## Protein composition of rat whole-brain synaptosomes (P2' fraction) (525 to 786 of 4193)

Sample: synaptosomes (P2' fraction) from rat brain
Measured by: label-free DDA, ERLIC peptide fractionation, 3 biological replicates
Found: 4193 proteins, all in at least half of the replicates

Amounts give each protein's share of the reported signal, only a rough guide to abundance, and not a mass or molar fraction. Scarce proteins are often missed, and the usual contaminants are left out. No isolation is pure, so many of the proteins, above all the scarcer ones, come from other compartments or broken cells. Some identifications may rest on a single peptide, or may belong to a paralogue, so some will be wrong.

| gene name | description | abundance (%) | annotated in |
| --- | --- | --- | --- |
| Etfa | Electron transfer flavoprotein subunit alpha, mitochondrial | 0.028 | mitochondrion |
| Tomm22 | Mitochondrial import receptor subunit TOM22 homolog | 0.028 | mitochondrion |
| RGD1565512 | Protein RGD1565512 | 0.028 |  |
| Mrps36 | Protein Mrps36 | 0.028 |  |
| Ndufv3 | NADH dehydrogenase [ubiquinone] flavoprotein 3, mitochondrial | 0.027 | mitochondrion |
| Uba1 | Ubiquitin-like modifier-activating enzyme 1 | 0.027 | cytoplasm and mitochondrion |
| Cldn11 | Claudin-11 | 0.027 | cell junction and tight junction |
| Sh3gl3 | Endophilin-A3 | 0.027 | cytoplasm and early endosome membrane |
| Brk1 | Protein Brk1 | 0.027 |  |
| Slc6a17 | Sodium-dependent neutral amino acid transporter SLC6A17 | 0.027 | cytoplasmic vesicle and secretory vesicle |
| Dnajc6 | Protein Dnajc6 | 0.027 |  |
| Synpr | Synaptoporin | 0.027 | cytoplasmic vesicle and secretory vesicle |
| Ppp2ca | Serine/threonine-protein phosphatase 2A catalytic subunit alpha isoform | 0.027 | cytoplasm and nucleus |
| Rhob | Rho-related GTP-binding protein RhoB | 0.027 | late endosome membrane and cell membrane |
| Prkar2b | cAMP-dependent protein kinase type II-beta regulatory subunit | 0.027 | cytoplasm and cell membrane |
| Mcu | Protein Mcu | 0.027 |  |
| Myl6 | Myosin light polypeptide 6 | 0.026 |  |
| Tomm40 | Mitochondrial import receptor subunit TOM40 homolog | 0.026 |  |
| Dnm1l | Dynamin-1-like protein | 0.026 | cytoplasm and cytosol |
| Dlg2 | Disks large homolog 2 | 0.026 | cell membrane and postsynaptic density |
| Cap1 | Adenylyl cyclase-associated protein 1 | 0.026 | cell membrane |
| Vapb | Vesicle-associated membrane protein-associated protein B | 0.026 | endoplasmic reticulum |
| Sncg | Gamma-synuclein | 0.026 |  |
| Dguok | Deoxyguanosine kinase (Predicted), isoform CRA_b | 0.026 |  |
| Arl8b | ADP-ribosylation factor-like protein 8B | 0.026 | late endosome membrane and lysosome |
| Dnajc5 | DnaJ (Hsp40) homolog, subfamily C, member 5, isoform CRA_a | 0.025 |  |
| Vcp | Transitional endoplasmic reticulum ATPase | 0.025 | cytoplasm and cytosol |
| Pitpna | Phosphatidylinositol transfer protein alpha isoform | 0.025 | cytoplasm and nucleus |
| Ppp2cb | Serine/threonine-protein phosphatase 2A catalytic subunit beta isoform | 0.025 | cytoplasm and nucleus |
| Epb41l1 | Band 4.1-like protein 1 | 0.025 |  |
| Dync1h1 | Cytoplasmic dynein 1 heavy chain 1 | 0.025 |  |
| Hsp90b1 | Endoplasmin | 0.025 |  |
| Pfn2 | Profilin-2 | 0.025 | cytoplasm and cytoskeleton |
| Picalm | Phosphatidylinositol-binding clathrin assembly protein | 0.024 | cell membrane and membrane |
| Napg | Protein Napg | 0.024 |  |
| Hspa4 | Heat shock 70 kDa protein 4 | 0.024 | cytoplasm |
| L1cam | Neural cell adhesion molecule L1 | 0.024 |  |
| Dclk1 | Serine/threonine-protein kinase DCLK1 | 0.024 |  |
| Iars2 | Protein Iars2 | 0.024 |  |
| Gja1 | Gap junction alpha-1 protein | 0.024 | cell membrane and cell junction |
| Dbn1 | Drebrin | 0.024 |  |
| Pafah1b1 | Platelet-activating factor acetylhydrolase IB subunit alpha | 0.024 | cytoplasm and cytoskeleton |
| Gdap1l1 | Ganglioside-induced differentiation-associated protein 1-like 1 (Predicted) | 0.024 |  |
| Brsk1 | Serine/threonine-protein kinase BRSK1 | 0.024 | cytoplasm and nucleus |
| Timm9 | Mitochondrial import inner membrane translocase subunit Tim9 | 0.024 | mitochondrion |
| Wasf1 | Actin-binding protein WASF1 | 0.024 | cytoplasm and cytoskeleton |
| Ncdn | Neurochondrin | 0.024 | cytoplasm and cytosol |
| Cd81 | Tetraspanin | 0.024 |  |
| Akr1b1 | Aldo-keto reductase family 1 member B1 | 0.024 | cytoplasm |
| Hint1 | Adenosine 5'-monophosphoramidase HINT1 | 0.024 | cytoplasm and nucleus |
| Slc1a4 | Neutral amino acid transporter ASCT1 | 0.024 |  |
| Oat | Ornithine aminotransferase, mitochondrial | 0.024 | mitochondrion |
| Map2k1 | Dual specificity mitogen-activated protein kinase kinase 1 | 0.024 | cytoplasm and cytoskeleton |
| Ndufa11 | NADH dehydrogenase [ubiquinone] 1 alpha subcomplex subunit 11 | 0.024 | mitochondrion |
| Npepps | Protein Npepps | 0.024 |  |
| Asrgl1 | Isoaspartyl peptidase/L-asparaginase | 0.023 | cytoplasm |
| Plec | Plectin | 0.023 |  |
| Rap1b | Ras-related protein Rap-1b | 0.023 | cell membrane and cytoplasm |
| Prrt2 | Proline-rich transmembrane protein 2 | 0.023 | cell membrane and presynaptic cell membrane |
| Rtn4 | Reticulon | 0.023 |  |
| Hpcal4 | Hippocalcin-like protein 4 | 0.023 |  |
| Ctbp2 | C-terminal-binding protein 2 | 0.023 | nucleus and synapse |
| Rbbp5 | Protein Rbbp5 | 0.023 |  |
| Aak1 | AP2-associated protein kinase 1 | 0.023 |  |
| Iqsec1 | IQ motif and SEC7 domain-containing protein 1 | 0.023 | cytoplasm and nucleus |
| Prkar2a | cAMP-dependent protein kinase type II-alpha regulatory subunit | 0.023 | cytoplasm and cell membrane |
| Lonp1 | Lon protease homolog, mitochondrial | 0.023 | mitochondrion |
| Cct8 | Chaperonin subunit 8 (Theta) (Predicted), isoform CRA_a | 0.023 |  |
| Cacna2d1 | Voltage-dependent calcium channel subunit alpha-2/delta-1 | 0.023 |  |
| Gdap1 | Ganglioside-induced differentiation-associated-protein 1 (Predicted) | 0.023 |  |
| Fam162a | Protein FAM162A | 0.023 | mitochondrion |
| Afg3l2 | Protein Afg3l2 | 0.023 |  |
| Ube2n | Ubiquitin-conjugating enzyme E2 N | 0.023 |  |
| Pclo | Protein piccolo | 0.023 | presynaptic active zone |
| Camsap2 | Calmodulin-regulated spectrin-associated protein 2 | 0.023 | cytoplasm and cytoskeleton |
| Lin7c | Protein lin-7 homolog C | 0.022 | cell membrane and basolateral cell membrane |
| Eef2 | Elongation factor 2 | 0.022 | cytoplasm and nucleus |
| Pcsk1n | ProSAAS | 0.022 | secreted and Golgi |
| Gnaz | Guanine nucleotide-binding protein G(z) subunit alpha | 0.022 | membrane |
| Ddt | D-dopachrome decarboxylase | 0.022 | cytoplasm |
| Hsph1 | Heat shock protein 105 kDa | 0.022 | cytoplasm |
| Wdr7 | WD repeat-containing protein 7 | 0.022 |  |
| Scamp1 | Secretory carrier membrane protein 1 | 0.022 |  |
| Dlg1 | Disks large homolog 1 | 0.022 |  |
| Akr1a1 | Aldo-keto reductase family 1 member A1 | 0.022 | cytoplasm and cytosol |
| Cap2 | Adenylyl cyclase-associated protein 2 | 0.022 | cell membrane |
| Shank2 | SH3 and multiple ankyrin repeat domains protein 2 | 0.022 |  |
| Scrn1 | Secernin-1 | 0.022 | cytoplasm |
| Aldh1b1 | Aldehyde dehydrogenase X, mitochondrial | 0.022 |  |
| Gna11 | Guanine nucleotide binding protein, alpha 11 | 0.022 |  |
| Bag6 | Large proline-rich protein BAG6 | 0.022 |  |
| Ran | GTP-binding nuclear protein Ran | 0.022 | nucleus and cytoplasm |
| Gprin3 | Protein Gprin3 | 0.022 |  |
| Anks1b | Ankyrin repeat and sterile alpha motif domain-containing protein 1B | 0.022 | cytoplasm and nucleus |
| Atp6v0c | V-type proton ATPase 16 kDa proteolipid subunit c | 0.022 | cytoplasmic vesicle and clathrin-coated vesicle membrane |
| LOC100912427 | Protein LOC100912427 | 0.022 |  |
| Myo5a | Unconventional myosin-Va | 0.021 |  |
| Ttyh1 | Protein tweety homolog 1 | 0.021 | cell membrane |
| Phyhip | Phytanoyl-CoA hydroxylase-interacting protein | 0.021 |  |
| Ndufs5 | NADH dehydrogenase (Ubiquinone) Fe-S protein 5 | 0.021 |  |
| Cadm1 | Protein Cadm1 | 0.021 |  |
| Omg | Protein Omg | 0.021 |  |
| Nckap1 | Nck-associated protein 1 | 0.021 | cell membrane and cell projection |
| Rhoc | Protein Rhoc | 0.021 |  |
| Reep5 | Receptor expression-enhancing protein 5 | 0.021 | endoplasmic reticulum and sarcoplasmic reticulum membrane |
| Pdha2 | Pyruvate dehydrogenase E1 component subunit alpha, testis-specific form, mitochondrial | 0.021 | mitochondrion |
| Actn2 | Protein Actn2 | 0.021 |  |
| Phyhipl | Phytanoyl-CoA hydroxylase-interacting protein-like | 0.021 |  |
| Iqsec2 | Protein Iqsec2 | 0.021 |  |
| Arpc3 | Actin-related protein 2/3 complex subunit 3 | 0.021 |  |
| Gnb5 | Guanine nucleotide-binding protein subunit beta-5 | 0.021 |  |
| Vps29 | Vacuolar protein sorting-associated protein 29 | 0.021 | cytoplasm and membrane |
| Atp5mg | ATP synthase F(0) complex subunit g, mitochondrial | 0.021 | mitochondrion |
| Vps35 | Protein Vps35 | 0.021 |  |
| Efhd2 | EF-hand domain-containing protein D2 | 0.021 | membrane raft |
| Lrpprc | Leucine-rich PPR motif-containing protein, mitochondrial | 0.021 | mitochondrion and nucleus |
| LOC103694855 | Protein Hbb-b1 | 0.02 |  |
| Mtch1 | Mtch1 protein | 0.02 |  |
| Hsd17b10 | 3-hydroxyacyl-CoA dehydrogenase type-2 | 0.02 |  |
| Prnp | Major prion protein | 0.02 | cell membrane and Golgi |
| Atp6v1f | V-type proton ATPase subunit F | 0.02 | cytoplasmic vesicle and secretory vesicle |
| Sccpdh | Saccharopine dehydrogenase-like oxidoreductase | 0.02 |  |
| Maob | Amine oxidase [flavin-containing] B | 0.02 | mitochondrion |
| Skp1 | S-phase kinase-associated protein 1 | 0.02 |  |
| Mif | Macrophage migration inhibitory factor | 0.02 | secreted and cytoplasm |
| Gls2 | Glutaminase liver isoform, mitochondrial | 0.02 |  |
| Pgrmc1 | Membrane-associated progesterone receptor component 1 | 0.02 | microsome membrane and smooth endoplasmic reticulum membrane |
| Actr3b | Protein Actr3b | 0.02 |  |
| Dmxl2 | Protein Dmxl2 | 0.02 |  |
| Necap1 | Adaptin ear-binding coat-associated protein 1 | 0.02 | cytoplasmic vesicle and clathrin-coated vesicle membrane |
| Hspa4l | Heat shock 70 kDa protein 4L | 0.02 |  |
| Gstm5 | Glutathione S-transferase Mu 5 | 0.02 | cytoplasm |
| Ndrg3 | Protein NDRG3 | 0.02 |  |
| Add2 | Beta-adducin | 0.02 |  |
| Cct3 | T-complex protein 1 subunit gamma | 0.02 | cytoplasm |
| Gabra1 | Gamma-aminobutyric acid receptor subunit alpha-1 | 0.02 | postsynaptic cell membrane and cell membrane |
| Ca2 | Carbonic anhydrase 2 | 0.02 | cytoplasm and cell membrane |
| Erc2 | ERC protein 2 | 0.02 | cytoplasm and synapse |
| Timm13 | Mitochondrial import inner membrane translocase subunit Tim13 | 0.02 | mitochondrion |
| Dctn2 | Dynactin subunit 2 | 0.02 | cytoplasm and cytoskeleton |
| Acsl6 | Long-chain-fatty-acid--CoA ligase 6 | 0.02 | mitochondrion and peroxisome |
| Hint2 | Histidine triad nucleotide binding protein 2 (Predicted), isoform CRA_a | 0.02 |  |
| Nnt | Nicotinamide nucleotide transhydrogenase | 0.019 |  |
| Nefl | Neurofilament light polypeptide | 0.019 | cell projection and axon |
| Cand1 | Cullin-associated NEDD8-dissociated protein 1 | 0.019 | cytoplasm and nucleus |
| Fahd1 | Oxaloacetate tautomerase FAHD1, mitochondrial | 0.019 | mitochondrion and cytoplasm |
| Mog | Myelin-oligodendrocyte glycoprotein | 0.019 | membrane |
| Prkca | Protein kinase C | 0.019 |  |
| Pgm1 | Phosphoglucomutase 1 | 0.019 |  |
| Nherf1 | Na(+)/H(+) exchange regulatory cofactor NHE-RF1 | 0.019 | cytoplasm and apical cell membrane |
| Rab5c | Protein Rab5c | 0.019 |  |
| Mpc2 | Mitochondrial pyruvate carrier 2 | 0.019 | mitochondrion |
| Grid2 | Glutamate receptor ionotropic, delta-2 | 0.019 | postsynaptic cell membrane |
| Myh10 | Myosin, heavy polypeptide 10, non-muscle, isoform CRA_b | 0.019 |  |
| Rap1gds1 | Protein Rap1gds1 | 0.019 |  |
| Prkaca | Protein kinase, cAMP-dependent, catalytic, alpha | 0.019 |  |
| Plpp3 | Phospholipid phosphatase 3 | 0.019 | cell membrane and basolateral cell membrane |
| Spock2 | Protein Spock2 | 0.019 |  |
| Mapre3 | Microtubule-associated protein RP/EB family member 3 | 0.019 | cytoplasm and cytoskeleton |
| Aifm1 | Apoptosis-inducing factor 1, mitochondrial | 0.019 |  |
| Tmod2 | Tropomodulin-2 | 0.019 | cytoplasm and cytoskeleton |
| Tpt1 | Translationally-controlled tumor protein | 0.019 | cytoplasm |
| Synpo | Synaptopodin | 0.019 | cytoplasm and cytoskeleton |
| Pafah1b2 | Platelet-activating factor acetylhydrolase IB subunit alpha2 | 0.019 | cytoplasm |
| Stmn2 | Stathmin-2 | 0.018 | cytoplasm and perinuclear region |
| Hspa12a | Heat shock 70kDa protein 12A (Predicted), isoform CRA_a | 0.018 |  |
| Cct6a | Chaperonin containing Tcp1, subunit 6A (Zeta 1) | 0.018 |  |
| Pfn1 | Profilin-1 | 0.018 | cytoplasm and cytoskeleton |
| Acsf2 | Medium-chain acyl-CoA ligase ACSF2, mitochondrial | 0.018 | mitochondrion |
| Arl8a | Protein Arl8a | 0.018 |  |
| Shank1 | SH3 and multiple ankyrin repeat domains protein 1 | 0.018 | cytoplasm and synapse |
| Gpr158 | Metabotropic glycine receptor | 0.018 | cell membrane and postsynaptic cell membrane |
| Acot7 | Acyl-CoA thioesterase 7, isoform CRA_a | 0.018 |  |
| Actr1b | ARP1 actin-related protein 1 homolog B (Yeast) | 0.018 |  |
| Pde2a | Phosphodiesterase | 0.018 |  |
| Pdk2 | [Pyruvate dehydrogenase (acetyl-transferring)] kinase isozyme 2, mitochondrial | 0.018 |  |
| Actr1a | Alpha-centractin | 0.018 | cytoplasm and cytoskeleton |
| Phgdh | D-3-phosphoglycerate dehydrogenase | 0.018 |  |
| Gpr37l1 | G protein-coupled receptor 37-like 1, isoform CRA_a | 0.018 |  |
| Pak1 | Serine/threonine-protein kinase PAK 1 | 0.018 | cytoplasm and cell junction |
| Tspan7 | Tetraspanin | 0.018 |  |
| Me2 | Malic enzyme | 0.018 |  |
| Slc25a1 | Tricarboxylate transport protein, mitochondrial | 0.018 | mitochondrion |
| C1qbp | Complement component 1 Q subcomponent-binding protein, mitochondrial | 0.018 | mitochondrion and nucleus |
| Nt5dc3 | Protein Nt5dc3 | 0.018 |  |
| Nefm | Neurofilament medium polypeptide | 0.018 | cytoplasm and cytoskeleton |
| Aldh7a1 | Alpha-aminoadipic semialdehyde dehydrogenase | 0.018 | cytoplasm and cytosol |
| Ctnna2 | Catenin alpha-2 | 0.018 |  |
| Slc2a1 | Solute carrier family 2, facilitated glucose transporter member 1 | 0.018 |  |
| Ina | Alpha-internexin | 0.018 |  |
| Ociad1 | OCIA domain-containing protein 1 | 0.018 | endosome |
| Mtpn | Myotrophin | 0.018 | cytoplasm and nucleus |
| Bpnt1 | 3'(2'),5'-bisphosphate nucleotidase 1 | 0.018 |  |
| Map4 | Microtubule-associated protein | 0.018 |  |
| Lancl1 | Glutathione S-transferase LANCL1 | 0.017 | cytoplasm and cell membrane |
| Acp6 | Acid phosphatase 6, lysophosphatidic | 0.017 |  |
| Clpp | ATP-dependent Clp protease proteolytic subunit | 0.017 |  |
| Cct2 | T-complex protein 1 subunit beta | 0.017 | cytoplasm |
| Fxyd7 | FXYD domain-containing ion transport regulator 7 | 0.017 | cell membrane |
| Cd200 | OX-2 membrane glycoprotein | 0.017 | cell membrane |
| Atp6ap1 | ATPase, H+ transporting, lysosomal accessory protein 1 | 0.017 |  |
| Gng7 | Guanine nucleotide-binding protein G(I)/G(S)/G(O) subunit gamma-7 | 0.017 | cell membrane |
| Rap1a | Ras-related protein Rap-1A | 0.017 | cell membrane and cytoplasm |
| Them4 | Acyl-coenzyme A thioesterase THEM4 | 0.017 | cell membrane and cell projection |
| Lap3 | Cytosol aminopeptidase | 0.017 | cytoplasm |
| Plcb1 | 1-phosphatidylinositol 4,5-bisphosphate phosphodiesterase beta-1 | 0.017 | nucleus and cytoplasm |
| Ank3 | Ankyrin-3 | 0.017 |  |
| Erc1 | ELKS/Rab6-interacting/CAST family member 1 | 0.017 |  |
| Ncam2 | Protein Ncam2 | 0.017 |  |
| Sptbn4 | Protein Sptbn4 | 0.017 |  |
| Pcbp2 | Pcbp2 protein | 0.017 |  |
| Aqp4 | Aquaporin-4 | 0.017 | cell membrane and basolateral cell membrane |
| Cask | Peripheral plasma membrane protein CASK | 0.017 |  |
| Acadl | Long-chain specific acyl-CoA dehydrogenase, mitochondrial | 0.017 | mitochondrion |
| Gstm4 | Glutathione S-transferase Mu 4 | 0.017 | cytoplasm |
| Gmfb | Glia maturation factor beta | 0.017 |  |
| Anxa6 | Annexin | 0.016 |  |
| Lrrc7 | Leucine-rich repeat-containing protein 7 | 0.016 | cytoplasm and postsynaptic density |
| Ddah1 | N(G),N(G)-dimethylarginine dimethylaminohydrolase 1 | 0.016 |  |
| Ndrg4 | N-myc downstream regulated gene 4, isoform CRA_c | 0.016 |  |
| Dbnl | Drebrin-like protein | 0.016 | cytoplasm and cytoskeleton |
| Pdk3 | Pdk3 protein | 0.016 |  |
| RGD1566085 | Protein RGD1566085 | 0.016 |  |
| Aldh4a1 | Delta-1-pyrroline-5-carboxylate dehydrogenase, mitochondrial | 0.016 |  |
| Septin2 | Septin-2 | 0.016 | cytoplasm and cytoskeleton |
| Prkacb | cAMP-dependent protein kinase catalytic subunit beta | 0.016 | cytoplasm and cell membrane |
| Mpp2 | MAGUK p55 subfamily member 2 | 0.016 | cell projection and dendrite |
| Cdipt | CDP-diacylglycerol--inositol 3-phosphatidyltransferase | 0.016 | endoplasmic reticulum and cell membrane |
| Etfdh | Electron transfer flavoprotein-ubiquinone oxidoreductase, mitochondrial | 0.016 |  |
| Sdhd | Succinate dehydrogenase [ubiquinone] cytochrome b small subunit, mitochondrial | 0.016 | mitochondrion |
| Kcnt1 | Potassium channel subfamily T member 1 | 0.016 |  |
| Arpc5l | Actin-related protein 2/3 complex subunit 5-like protein | 0.016 | cytoplasm and cytoskeleton |
| Pgam5 | Serine/threonine-protein phosphatase PGAM5, mitochondrial | 0.016 |  |
| Tcp1 | T-complex protein 1 subunit alpha | 0.016 | cytoplasm and cytosol |
| Bpi | Bactericidal permeability-increasing protein | 0.016 | secreted and cytoplasmic granule membrane |
| Glrx5 | Glutaredoxin 5 homolog (S. cerevisiae) (Predicted), isoform CRA_b | 0.016 |  |
| Psat1 | Phosphoserine aminotransferase | 0.016 |  |
| Alcam | CD166 antigen | 0.016 | cell membrane and cell projection |
| Gabrb3 | Gamma-aminobutyric acid receptor subunit beta-3 | 0.016 |  |
| Lmod3 | Protein Lmod3 | 0.016 |  |
| Rab5b | Protein Rab5b | 0.016 |  |
| Ctnnd2 | Catenin delta-2 | 0.016 |  |
| Atp8a1 | Phospholipid-transporting ATPase | 0.016 |  |
| Stoml2 | Stomatin-like protein 2, mitochondrial | 0.016 | cell membrane and mitochondrion |
| Otub1 | Ubiquitin thioesterase OTUB1 | 0.016 | cytoplasm |
| Usf3 | Upstream transcription factor family member 3 | 0.016 |  |
| Phf24 | Protein Phf24 | 0.016 |  |
| Epb41l2 | Protein Epb41l2 | 0.016 |  |
| Gpm6b | Neuronal membrane glycoprotein M6-b | 0.015 |  |
| Rab2b | Protein Rab2b | 0.015 |  |
| Slc30a3 | Probable proton-coupled zinc antiporter SLC30A3 | 0.015 | cytoplasmic vesicle and secretory vesicle |
| Obscn | Protein Obscn | 0.015 |  |
| Mpst | 3-mercaptopyruvate sulfurtransferase | 0.015 | cytoplasm and mitochondrion |
| Lin7b | Protein lin-7 homolog B | 0.015 | cell membrane and basolateral cell membrane |
| Psd3 | Protein Psd3 | 0.015 |  |
| Ppp1ca | Serine/threonine-protein phosphatase PP1-alpha catalytic subunit | 0.015 | cytoplasm and nucleus |
| Calb1 | Calbindin | 0.015 |  |
| Cd9 | CD9 antigen | 0.015 | cell membrane and membrane |
| Als2 | Alsin | 0.015 |  |
| Sgip1 | SH3-containing GRB2-like protein 3-interacting protein 1 | 0.015 |  |
| Cd59 | CD59 glycoprotein | 0.015 | cell membrane and secreted |
| Ctsd | Cathepsin D | 0.015 | lysosome and melanosome |